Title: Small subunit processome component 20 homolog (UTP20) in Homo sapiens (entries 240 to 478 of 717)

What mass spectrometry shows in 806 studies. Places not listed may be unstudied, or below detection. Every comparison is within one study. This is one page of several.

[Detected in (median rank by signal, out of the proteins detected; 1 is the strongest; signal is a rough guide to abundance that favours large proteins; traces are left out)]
- OVCAR-3 cells	rank 2300 of 8700 (2 studies, 2000 to 2500)
- Hs 578T cells	rank 1800 of 5600 (2 studies, 1300 to 2400)
- SK-N-BE(2) cells	rank 2000 of 6600 (2 studies, 810 to 3100)
- HepG2 cells	rank 2000 of 6700 (17 studies, middle half 1100 to 2100)
- Patu-T cells	rank 1300 of 2800 (1 study)
- A431/CCKBR cells	rank 1500 of 3500 (1 study)
- NCI-H660 cells	rank 2400 of 9500 (1 study)
- 2102Ep cells	rank 1400 of 3200 (1 study)
- iPSC-derived neuronal cells	rank 2200 of 7600 (1 study)
- HSC-6 cells	rank 1400 of 3200 (1 study)
- SW480 cells	rank 2000 of 6700 (8 studies, middle half 1600 to 2500)
- UPMD2 cells	rank 1400 of 3200 (1 study)
- monocyte-derived macrophages	rank 1800 of 5100 (2 studies, 430 to 3100)
- DLD-1 cells	rank 1500 of 3800 (9 studies, middle half 1400 to 2100)
- activated CD4+ T cells	rank 1500 of 3400 (1 study)
- CD4+ T cells	rank 2200 of 7700 (2 studies, 710 to 3800)
- HBEC3-KT cells	rank 1700 of 4600 (1 study)
- Mono-Mac-6 cells	rank 2000 of 6000 (1 study)
- Huh7 cells	rank 2200 of 7400 (9 studies, middle half 1200 to 2600)
- iPSC-derived cardiomyocyte differentiation culture	rank 1700 of 4400 (1 study)
- OE33 cells	rank 1700 of 4600 (2 studies, 920 to 2600)
- neural stem cells	rank 2400 of 8400 (2 studies, 1900 to 2900)
- KMS-34 cells	rank 1800 of 4700 (1 study)
- NCI-H1975 cells	rank 2300 of 7900 (1 study)
- THP-1 macrophages	rank 2000 of 6000 (2 studies, 720 to 3300)
- AML cells	rank 2000 of 5800 (4 studies, 150 to 4500)
- SH-SY5Y cells	rank 2300 of 7500 (11 studies, middle half 1500 to 2700)
- AsPC-1 cells	rank 1900 of 5300 (2 studies, 1200 to 2700)
- H4 cells	rank 1900 of 5100 (1 study)
- Huh1 cells	rank 2000 of 5900 (2 studies, 470 to 3600)
- Ishikawa cells	rank 2200 of 6800 (1 study)
- imBMEP-A cells	rank 1600 of 3500 (1 study)
- OV81.2 cells	rank 2300 of 7200 (1 study)
- MOLM-13 cells	rank 1900 of 4800 (4 studies, 1400 to 2500)
- A549-ACE2 cells (Homo sapiens with Severe acute respiratory syndrome-related coronavirus)	rank 2100 of 5700 (1 study)
- HT-29 cells	rank 2400 of 7500 (5 studies, 1300 to 3000)
- N/TERT keratinocytes	rank 1900 of 4700 (1 study)
- DAOY cells	rank 2100 of 5900 (2 studies, 1500 to 2700)
- neural progenitor cells	rank 2400 of 7500 (2 studies, 1900 to 2800)
- VL-17A cells	rank 2100 of 6100 (1 study)
- H1299 cells	rank 2400 of 7500 (2 studies, 2100 to 2600)
- MFM223 and MDA-MB-231 cells	rank 2300 of 6900 (1 study)
- HFF-1 cells	rank 2300 of 7200 (2 studies, 1800 to 2900)
- UPMM3 cells	rank 1600 of 3200 (1 study)
- pericytes	rank 2200 of 6500 (1 study)
- SEM cells	rank 2500 of 8100 (1 study)
- THP-1 cells (Homo sapiens with Semliki Forest virus)	rank 2000 of 4900 (1 study)
- MCF-7 cells	rank 2300 of 6700 (16 studies, middle half 940 to 2800)
- iPSC-derived cardiomyocytes	rank 2200 of 6200 (3 studies, 1700 to 3100)
- HEK293 Flp-In cells	rank 2600 of 8400 (1 study)
- RPMI-8226 cells	rank 2200 of 6200 (2 studies, 2100 to 2300)
- 22Rv1 cells	rank 2000 of 5200 (7 studies, 650 to 3100)
- intrahepatic cholangiocarcinoma cell lines	rank 1500 of 2700 (1 study)
- KCNR cells	rank 2600 of 8700 (1 study)
- naive T cells	rank 2100 of 5400 (1 study)
- OECM-1 cells	rank 2300 of 6700 (1 study)
- VCaP cells	rank 2200 of 6300 (2 studies, 1200 to 3300)
- iPSC-derived neurons	rank 2400 of 6900 (5 studies, 1600 to 4300)
- astrocytes (Homo sapiens with Severe acute respiratory syndrome coronavirus 2)	rank 2100 of 5600 (1 study)
- astrocytes (Homo sapiens with Human immunodeficiency virus 1 with Severe acute respiratory syndrome coronavirus 2)	rank 2200 of 5600 (1 study)
- MCF7-TR cells	rank 1600 of 3100 (1 study)
- brain endothelial cells	rank 2700 of 8500 (1 study)
- Panc 10.05 cells	rank 2100 of 5500 (1 study)
- skin tumor	rank 2400 of 6500 (1 study)
- cancer-associated fibroblasts	rank 2400 of 6700 (2 studies, 820 to 4000)
- induced neurons	rank 2600 of 7600 (3 studies, 400 to 3300)
- C-28/I2 cells	rank 1800 of 3800 (1 study)
- BxPC-3 cells	rank 1700 of 3400 (2 studies)
- HBLAK cells	rank 1500 of 2400 (1 study)
- hESC-derived organoids	rank 2500 of 7200 (1 study)
- patient-derived tumoroids	rank 2400 of 6600 (1 study)
- iPSC-derived cardioids	rank 2000 of 4600 (1 study)
- 143B cells	rank 2000 of 4500 (1 study)
- astrocytes	rank 2200 of 5600 (1 study)
- HEK293T cells (Homo sapiens with Severe acute respiratory syndrome coronavirus 2)	rank 2200 of 5200 (1 study)
- iPSC-derived astrocytes (Homo sapiens with JC polyomavirus)	rank 2600 of 7600 (1 study)
- AMO-1 cells	rank 1500 of 2600 (1 study)
- MNT-1 cells	rank 2300 of 5800 (2 studies, 1300 to 3300)
- PC-3 and PC-3M cells	rank 1600 of 2600 (1 study)
- Mast97 cells	rank 2800 of 8700 (1 study)
- THP-1 cells	rank 2300 of 5900 (13 studies, middle half 1200 to 2700)
- brain microvascular endothelial cells	rank 2100 of 4900 (5 studies, 1600 to 3300)
- HSMM-C3 cells	rank 2000 of 4100 (1 study)
- U251 cells	rank 2500 of 6600 (2 studies, 2400 to 2500)
- glioblastoma stem cells	rank 1700 of 2900 (2 studies, 1600 to 1700)
- enteroids	rank 2400 of 6300 (1 study)
- 1411H cells	rank 1400 of 2100 (1 study)
- MOLT-4 cells	rank 2300 of 5600 (2 studies, 1800 to 2800)
- colon cancer cells	rank 2400 of 6100 (1 study)
- AML blasts	rank 2400 of 5800 (2 studies, 1800 to 3000)
- OKF6/TERT1 cells	rank 2000 of 4100 (1 study)
- BJ-5ta cells	rank 2500 of 6400 (1 study)
- bone marrow plasma cells	rank 2400 of 5900 (1 study)
- HD-MB03 cells	rank 2100 of 4300 (2 studies, 1900 to 2300)
- RD cells (Homo sapiens with Enterovirus A71)	rank 1600 of 2600 (1 study)
- aortic endothelial cells	rank 3000 of 8600 (1 study)
- bronchial epithelial cells (Homo sapiens with Severe acute respiratory syndrome-related coronavirus)	rank 2400 of 5400 (1 study)
- 92-1 cells	rank 1700 of 2900 (1 study)
- HLE-B3 cells	rank 2200 of 4600 (1 study)
- Ramos cells	rank 2400 of 5500 (4 studies, 1000 to 3600)
- kidney endothelial cells	rank 3000 of 8500 (1 study)
- PNT1A cells	rank 2400 of 5300 (1 study)
- CuFi-5 cells	rank 2000 of 3700 (1 study)
- trophoblast stem cells	rank 2400 of 5200 (2 studies, 1900 to 2800)
- Capan-2 cells	rank 2300 of 4900 (1 study)
- Merkel cell carcinoma xenograft tumor (Homo sapiens with Mus musculus)	rank 3400 of 11000 (1 study)
- MV4-11 cells	rank 2600 of 6300 (4 studies, 1500 to 3000)
- NIH:OVCAR-3 cells	rank 2300 of 4900 (1 study)
- EBC-1 cells	rank 2800 of 7100 (1 study)
- skeletal muscle fibers	rank 1600 of 2400 (1 study)
- acute myeloid leukemia cells	rank 2200 of 4300 (1 study)
- SCC-25 cells	rank 1900 of 3300 (1 study)
- HUVEC	rank 2700 of 6500 (5 studies, 1500 to 3000)
- craniopharyngioma	rank 2400 of 5300 (1 study)
- pericytes (Homo sapiens with Human immunodeficiency virus 1 with Severe acute respiratory syndrome coronavirus 2)	rank 2700 of 6500 (1 study)
- 2-cell embryo	rank 2600 of 6100 (1 study)
- peripheral blood AML blasts	rank 2500 of 5500 (1 study)
- urothelial tumor cells	rank 2000 of 3700 (1 study)
- iPSC-derived endothelial cells	rank 2700 of 6700 (1 study)
- bronchial epithelial cells (Homo sapiens with Severe acute respiratory syndrome coronavirus 2)	rank 2400 of 5400 (1 study)
- peripheral blood leukemia cells	rank 2500 of 5600 (3 studies, 2100 to 2700)
- pericytes (Homo sapiens with Severe acute respiratory syndrome coronavirus 2)	rank 2700 of 6500 (1 study)
- peripheral blood mononuclear cells	rank 2600 of 5900 (3 studies, 2100 to 3300)
- A431 cells	rank 3000 of 8000 (2 studies, 2700 to 3300)
- MKL-1 cells (Homo sapiens with Merkel cell polyomavirus)	rank 2100 of 3900 (1 study)
- BT40 cells	rank 2300 of 4600 (1 study)
- blastocyst	rank 2600 of 5800 (1 study)
- CD34+ bone marrow cells	rank 2200 of 4100 (1 study)
- BT-549 cells	rank 2800 of 7000 (3 studies, 2400 to 2900)
- CD4+CCR6+ T cells	rank 2400 of 5000 (1 study)
- IGROV1 cells	rank 2500 of 5200 (1 study)
- LS174T cells	rank 2400 of 4700 (2 studies, 2300 to 2400)
- SCC13 cells	rank 2300 of 4400 (1 study)
- ERα-CALUX cells	rank 2400 of 4700 (1 study)
- AC16 cells	rank 2800 of 6500 (2 studies, 2100 to 3500)
- T cells	rank 2200 of 4000 (5 studies, 1400 to 3100)
- pleura	rank 2600 of 5500 (1 study)
- synovial membrane	rank 2900 of 7000 (1 study)
- T47D cells	rank 2700 of 5700 (4 studies, 380 to 2800)
- A2780 cells	rank 3000 of 7300 (3 studies, 1900 to 3700)
- umbilical vein endothelial cells	rank 2700 of 5900 (2 studies, 2000 to 3400)
- hepatic stellate cells	rank 2800 of 6400 (1 study)
- organotypic epidermis	rank 2900 of 6700 (1 study)
- lung endothelial cells	rank 3300 of 8500 (1 study)
- tonsil	rank 2500 of 5000 (1 study)
- glioblastoma cells	rank 3400 of 8700 (2 studies, 1000 to 5700)
- OMM2.5 cells	rank 2100 of 3400 (1 study)
- trophectoderm stem cells	rank 2000 of 3000 (1 study)
- BeWo b30 cells	rank 2300 of 4000 (1 study)
- head and neck squamous cell carcinoma tumor	rank 3500 of 9200 (1 study)
- skin fibroblasts	rank 2800 of 5700 (3 studies, 2300 to 5800)
- frontal lobe	rank 2000 of 2900 (1 study)
- iPSC-derived macrophages	rank 3500 of 9100 (1 study)
- colon organoids	rank 3200 of 7500 (1 study)
- H9 embryonic stem cells	rank 2500 of 4600 (1 study)
- SK-N-BE(2)-C cells	rank 2500 of 4700 (1 study)
- placenta barrier model	rank 3100 of 7000 (1 study)
- SK-OV-3 cells	rank 2600 of 4900 (2 studies, 2400 to 2800)
- WPMY-1 cells	rank 2100 of 3100 (1 study)
- OVSAHO cells	rank 2600 of 5000 (1 study)
- MAST109 cells	rank 3500 of 8700 (1 study)
- colorectal tumor	rank 3400 of 8000 (2 studies, 1000 to 5700)
- intestinal epithelial cell monolayers	rank 2800 of 5500 (1 study)
- lung	rank 3700 of 9800 (2 studies, 3300 to 4100)
- MM.1S cells	rank 2900 of 5900 (7 studies, 290 to 3500)
- brainstem organoids	rank 2100 of 3000 (1 study)
- Panc-1 cells	rank 3100 of 6600 (5 studies, 870 to 3300)
- pancreatic stellate cells	rank 2500 of 4200 (1 study)
- granulosa cells	rank 2600 of 4600 (1 study)
- endothelial cells	rank 2600 of 4300 (1 study)
- DU145 cells	rank 3100 of 6200 (2 studies, 2100 to 4100)
- germinal vesicle oocytes	rank 3000 of 6000 (1 study)
- lung adenocarcinoma cells	rank 3300 of 7100 (2 studies, 860 to 5800)
- iPSC-derived retinal pigment epithelium	rank 3400 of 7600 (1 study)
- liver endothelial cells	rank 3600 of 8400 (1 study)
- pancreatic neuroendocrine neoplasm	rank 3300 of 7000 (1 study)
- BT-474 cells	rank 3000 of 5600 (3 studies, 610 to 3100)
- SK-N-SH cells (Homo sapiens with Severe acute respiratory syndrome coronavirus 2)	rank 2700 of 4600 (1 study)
- cholangiocytes	rank 3500 of 7500 (1 study)
- SK-HEP-1 cells	rank 2400 of 3600 (1 study)
- NLF cells	rank 2400 of 3600 (1 study)
- CD8+ CAR-T cells	rank 3300 of 6400 (1 study)
- RPTEC/TERT1 cells	rank 2600 of 4000 (1 study)
- low-grade serous ovarian carcinoma cell lines	rank 3100 of 5500 (1 study)
- QBI-293 cells	rank 3500 of 7000 (1 study)
- EGI-1 cells	rank 3200 of 5800 (1 study)
- H441 cells	rank 3700 of 7700 (2 studies, 3600 to 3700)
- gingival fibroblasts (Homo sapiens with Human alphaherpesvirus 1)	rank 3000 of 5200 (1 study)
- cardiac endothelial cells	rank 3800 of 8400 (1 study)
- mobilized peripheral blood CD34+ cells	rank 3800 of 8300 (1 study)
- blood outgrowth endothelial cells	rank 3800 of 8300 (1 study)
- GSC456 glioblastoma stem cells	rank 3500 of 7000 (1 study)
- AGS cells	rank 3400 of 6400 (2 studies, 3000 to 3800)
- NBL-S cells	rank 2700 of 3900 (1 study)
- LP-1 cells	rank 3800 of 8100 (1 study)
- breast tumor	rank 2900 of 4600 (1 study)
- soleus muscle	rank 3200 of 5800 (1 study)
- OPM-2 cells	rank 3900 of 8100 (1 study)
- HEL cells	rank 3200 of 5500 (1 study)
- Huh7 xenograft tumor (Homo sapiens with Mus musculus)	rank 2900 of 4400 (1 study)
- CaOV3 cells	rank 3100 of 5000 (1 study)
- dermal fibroblasts	rank 3600 of 6400 (3 studies, 3200 to 5200)
- iPSC-derived microglia	rank 3600 of 6700 (2 studies, 2900 to 4400)
- tumor	rank 3500 of 6200 (1 study)
- WaGa cells (Homo sapiens with Merkel cell polyomavirus)	rank 2900 of 4200 (1 study)
- cerebral organoids	rank 3500 of 6100 (6 studies, 1600 to 5200)
- vertebra bone marrow	rank 3300 of 5400 (1 study)
- skin	rank 3100 of 4700 (1 study)
- pancreatic islets	rank 3500 of 5800 (2 studies, 2100 to 4800)
- lung microvascular endothelial cells	rank 3100 of 4600 (1 study)
- endothelial colony forming cells	rank 4200 of 8300 (1 study)
- articular chondrocytes	rank 3900 of 7200 (1 study)
- coronary artery endothelial cells	rank 3200 of 4800 (1 study)
- melanoma	rank 4000 of 7300 (1 study)
- ovarian tumor	rank 4000 of 7300 (3 studies, 2900 to 4800)
- exocrine pancreas	rank 3900 of 6700 (1 study)
- IMR-90 cells	rank 4100 of 7500 (1 study)
- SaOS-2 cells	rank 3500 of 5400 (2 studies, 2600 to 4500)
- pelvis bone marrow	rank 3600 of 5500 (1 study)
- leukemic stem/progenitor cells	rank 4300 of 7800 (1 study)
- hepatocytes	rank 3500 of 5200 (1 study)
- LGG275 astrocytoma cells	rank 3600 of 5300 (1 study)
- breast	rank 3800 of 5900 (1 study)
- aortic smooth muscle cells	rank 3600 of 5300 (1 study)
- medulloblastoma	rank 4400 of 7700 (2 studies, 4200 to 4600)
- bone marrow mesenchymal stromal cells	rank 3900 of 5800 (1 study)
- pancreatic tumor	rank 4600 of 8200 (2 studies, 3600 to 5600)
- synovial fibroblasts	rank 3900 of 6000 (1 study)
- iPSC-derived astrocytes	rank 4200 of 6800 (4 studies, 3000 to 4600)
- mammary xenograft tumor (Homo sapiens with Mus musculus)	rank 4700 of 8300 (1 study)
- medulloblastoma tumor	rank 4700 of 8300 (1 study)
- esophagus	rank 4100 of 5900 (2 studies, 4000 to 4100)
- liver metastasis	rank 4400 of 7000 (1 study)
- midbrain organoids	rank 4300 of 6300 (1 study)

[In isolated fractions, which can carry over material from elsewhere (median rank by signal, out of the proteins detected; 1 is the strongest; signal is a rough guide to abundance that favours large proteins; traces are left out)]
- RPE1 cells, chromatin	rank 42 of 4600 (1 study)
- Huh7 cells, nucleus	rank 78 of 4200 (1 study)
- H1299 cells, nuclear inclusions	rank 71 of 3300 (1 study)
- PNT2 cells, membranes	rank 160 of 3000 (1 study)
- fibroblasts, nucleus (Homo sapiens with Murine respirovirus)	rank 270 of 6600 (1 study)